**Kinetochore protein Nuf2 (Nuf2), Mus musculus [Q99P69]**

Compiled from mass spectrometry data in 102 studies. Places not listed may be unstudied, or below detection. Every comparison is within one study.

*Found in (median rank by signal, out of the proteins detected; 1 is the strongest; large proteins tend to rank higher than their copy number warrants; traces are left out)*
• γδT17 cells	no. 1400 of 6100 (1 study)
• B16-F10 cells	no. 2000 of 7400 (1 study)
• MH22a cells	no. 2400 of 6300 (1 study)
• ML-1 cells	no. 2700 of 7000 (1 study)
• NIH-3T3 cells	no. 2500 of 5800 (2 studies, 2400 to 2600)
• pluripotent stem cells	no. 2800 of 7000 (1 study)
• C2C12 cells	no. 2900 of 7200 (1 study)
• head	no. 2700 of 5800 (1 study)
• B cells	no. 3100 of 7500 (1 study)
• embryonic stem cells	no. 2800 of 5600 (17 studies, middle half 2500 to 3300)
• spermatogonia	no. 2900 of 5900 (2 studies, 2300 to 3400)
• neural stem cells	no. 3000 of 6200 (2 studies, 2300 to 3700)
• Th17 cells	no. 3000 of 6000 (1 study)
• embryo	no. 2900 of 5400 (2 studies, 2600 to 3100)
• CLU177 cells	no. 2500 of 4100 (1 study)
• anterior presomitic mesoderm	no. 3400 of 7500 (1 study)
• bone marrow-derived macrophages	no. 3200 of 6300 (3 studies, 2900 to 3300)
• lymph node T cells	no. 3400 of 7000 (1 study)
• Ba/F3 cells	no. 3200 of 5700 (1 study)
• somites	no. 3600 of 7500 (1 study)
• MII oocytes	no. 3100 of 5200 (2 studies, 2900 to 3200)
• pancreatic cancer organoids	no. 3100 of 5100 (1 study)
• blood progenitor cells	no. 4000 of 8300 (1 study)
• posterior presomitic mesoderm	no. 3800 of 7400 (1 study)
• late 1-cell embryo	no. 3200 of 5200 (2 studies, 3100 to 3400)
• NSC-34 cells	no. 3600 of 6300 (1 study)
• hippocampus	no. 3900 of 7200 (2 studies, 2400 to 5400)
• lung adenocarcinoma cells	no. 3400 of 5500 (1 study)
• MutuDC cells	no. 3700 of 6400 (1 study)
• gastruloids	no. 3400 of 5500 (1 study)
• CD8+ T cells	no. 3900 of 7000 (6 studies, 1500 to 4300)
• round spermatids	no. 3900 of 7000 (1 study)
• pancreatic epithelial cells	no. 3500 of 5400 (1 study)
• retinal progenitor cells	no. 3300 of 4700 (1 study)
• Neuro-2a cells	no. 4100 of 7200 (2 studies, 4000 to 4200)
• late 2-cell embryo	no. 3500 of 5200 (2 studies, 3400 to 3700)
• activated splenocytes	no. 3500 of 5000 (1 study)
• Th2 cells	no. 4100 of 7200 (2 studies, 4100 to 4200)
• ovary	no. 4400 of 7900 (1 study)
• cytotoxic T cells	no. 4100 of 6700 (4 studies, 3700 to 4300)
• mini-oocytes	no. 4000 of 6000 (1 study)
• embryonic fibroblasts	no. 4300 of 6700 (8 studies, middle half 3000 to 4600)
• E0771 cells	no. 4100 of 6000 (1 study)
• J774A.1 cells	no. 4100 of 5900 (1 study)
• T cells	no. 4600 of 7400 (1 study)
• CD4+ T cells	no. 4500 of 7100 (3 studies, 3500 to 4600)
• tenocytes	no. 4300 of 6200 (1 study)
• spermatocytes	no. 4500 of 7000 (1 study)
• spinal cord stem cell cultures	no. 5300 of 7700 (1 study)
• MIN6 cells	no. 5600 of 8300 (1 study)
• thymus	no. 5500 of 8000 (1 study)

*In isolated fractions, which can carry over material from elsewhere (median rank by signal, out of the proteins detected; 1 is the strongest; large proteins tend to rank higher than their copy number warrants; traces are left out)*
• embryonic stem cells, mitotic chromosomes	no. 920 of 3100 (1 study)

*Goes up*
• B cells purified from lymph nodes of adult C57BL/6 mice; anti-CD40 (40 h) vs naive: quantified only in CD40 (n=3)
• B cells purified from lymph nodes of adult C57BL/6 mice; anti-CD40 + IL-4 (40 h) vs naive: quantified only in CD40 + IL-4 (n=3)
• B cells purified from lymph nodes of adult C57BL/6 mice; anti-IgM (40 h) vs naive: quantified only in IgM (n=3)
• B cells purified from lymph nodes of adult C57BL/6 mice; anti-IgM + anti-CD40 (40 h) vs naive: quantified only in IgM + CD40 (n=3); this study has 2 more such comparisons
• membrane fraction of bone marrow cells from INR leukemic mice co-cultured with bone marrow endothelial cells; Compound 27 Elovl1 inhibitor (7 days) vs vehicle: 1.8x (n=3)
• activated OT-1 CD8 T cells expanded in culture from mouse lymph nodes, fixed and sorted by cell cycle phase; late G1 (high phospho-Rb) vs G0/early G1 (low phospho-Rb): 1.9x (n=3)
• activated OT-1 CD8 T cells expanded in culture from mouse lymph nodes, fixed and sorted by cell cycle phase; S phase vs late G1 phase: 2.1x (n=3)
• activated OT-1 CD8 T cells expanded in culture from mouse lymph nodes, fixed and sorted by cell cycle phase; G2 and M phase vs late G1 phase: 2.6x (n=3)
• CD8+ T cells from wild-type mice; CD3/CD28 stimulation for 48 h vs not stimulated, Foxk1 knockout: quantified only in KO 48 h (n=4)
• immortalized mouse embryonic fibroblasts; Clpp knockout vs control, both with non-targeting siRNA: quantified only in CLPP KO (n=3)
• immortalized mouse embryonic fibroblasts; Lonp1 siRNA knockdown (48 h) vs non-targeting siRNA: quantified only in LONP1 KD (n=3)
• immortalized mouse embryonic fibroblasts; Clpp knockout plus Lonp1 knockdown vs control: quantified only in CLPP KO + LONP1 KD (n=3)
• mouse E14Tg2a embryonic stem cells; serum/LIF steady state vs 2iL ground state: 1.6x (n=3)
• mouse MBEC4 brain microvascular endothelial cells; low arginine vs normal arginine medium, both with DMSO: 1.7x (n=3)
• sorted male germ cells from mouse testis; zygotene vs leptotene spermatocytes: 1.7x (n=3)

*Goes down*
• splenic follicular B cells from mice, sorted and activated in culture with anti-IgM and IL-4 for 24 h; Myc knockout vs control: quantified only in Control (n=3)
• splenic CD23+ B cells from mice, purified and stimulated in vitro; TLR9 ligand added vs none, in wild-type B cells stimulated with anti-IgM and anti-CD40: 1.5x (n=4)
• splenic CD23+ B cells from mice, purified and stimulated in vitro; TLR9 ligand added vs none, in Rock1 knockout B cells stimulated with anti-IgM and anti-CD40: 1.7x (n=4)
• mouse Ba/F3 cells expressing FLT3-ITD with the insertion in the juxtamembrane domain; quizartinib (24 h) vs untreated: 2.4x (n=4)
• subcellular fractions of mouse Ba/F3 cells expressing FLT3-ITD in the juxtamembrane domain; midostaurin (100 nM, 24 h) vs untreated: 2.2x (n=3)
• mouse embryonic fibroblasts and early iPSC colonies during reprogramming with Yamanaka factors; CYLD-deficient vs wild-type, day 3 of reprogramming: 2.2x (n=3)
• mouse EPP2 pancreatic cancer cells with doxycycline-induced Cas9; Ctu1 knockout vs control, both with 50 nM rapamycin: 1.6x (n=5)
• mouse EPP2 pancreatic cancer cells with doxycycline-induced Cas9; Elp3 knockout vs control, both with 50 nM rapamycin: 1.9x (n=5)
• mouse EPP2 pancreatic cancer cells with doxycycline-induced Cas9; 50 nM rapamycin (40 h) vs DMSO in Ctu1 knockout cells: 1.5x (n=5)
• immortalised bone marrow-derived macrophages (iBMDM) from mice, control sgRNA; LPS (6 h) vs untreated: 5.1x (n=4)
• J774.2 mouse macrophage cells; Mycobacterium tuberculosis infection (MOI 5, 24 h) vs uninfected: 3.1x (n=3)
• mouse macrophages in culture; Neisseria OMVs (50 µg/mL, 24 h) vs PBS: 9.5x (n=3)
• macrophages differentiated in culture from mouse Hoxb8 progenitors with M-CSF; LPS (100 ng/ml, 24 h) vs untrained: quantified only in untrained (n=4)
• macrophages differentiated in culture from mouse Hoxb8 progenitors with M-CSF; poly(I:C) (10 µg/ml, 24 h) vs untrained: quantified only in untrained (n=4)
• MutuDC dendritic cell line from mouse; CpG vs mock: 2.6x (n=3)
• phagosomes isolated from RAW264.7 mouse macrophages; IFN-γ activation vs resting: 1.9x (n=3)
• RAW264.7-Dox-Cas9 mouse macrophage cells with Cas9 induced by doxycycline; LPS vs untreated, in ROSA control knockout cells: 8.3x (n=3)
• sorted male germ cells from mouse testis; round spermatids vs late diplotene spermatocytes: 2.5x (n=3)
• spleen of C57BL/6J mice; 4 weeks vs 1 week of age: 2.6x (n=10)
• splenic B cells from adult C57BL/6J mice; fluvastatin pre-treatment vs none, both LPS + IL-4 in normal medium: 2.4x (n=4)
• in vitro-expanded IL-17-producing γδ T cells from mouse lymph nodes; IL-1β and IL-23 (psoriatic) vs IL-7 alone (homeostatic): 1.6x (n=12)

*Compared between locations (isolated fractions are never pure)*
• mouse neural stem cells; nucleus vs cytosol: 1.6x lower (n=4)

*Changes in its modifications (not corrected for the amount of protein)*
• S247 phosphorylation (Q99P69): quiescent primary lung fibroblasts from mice, grown to confluence in culture; 450 mOsm/l medium vs 350 mOsm/l control, both at 37 °C: 2x lower (n=2)
• S247 phosphorylation (Q99P69): quiescent primary lung fibroblasts from mice, grown to confluence in culture; 32 °C vs 37 °C, both in 350 mOsm/l medium: 2x lower (n=2)